# At3g22980 (Elongation factor-like 1) in Arabidopsis thaliana [AT3G22980]

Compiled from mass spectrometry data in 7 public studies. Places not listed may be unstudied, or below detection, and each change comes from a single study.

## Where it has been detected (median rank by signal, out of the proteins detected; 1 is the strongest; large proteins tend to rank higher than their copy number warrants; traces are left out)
• root [rank 1600 of 6600 (3 studies, 630 to 1900)]
• seedling [rank 2800 of 6000 (2 studies, 2700 to 2900)]
• seed [rank 4100 of 7800 (1 study)]

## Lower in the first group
• carbon starvation vs control with carbon, in Arabidopsis thaliana Col-0 plants: 2x (n=4)
• carbon starvation vs control with carbon, in atg7 knockout, in Arabidopsis thaliana plants: 1.6x (n=4)
• carbon starvation vs control with carbon, in atg8 nine-gene mutant, in Arabidopsis thaliana plants: 1.7x (n=4)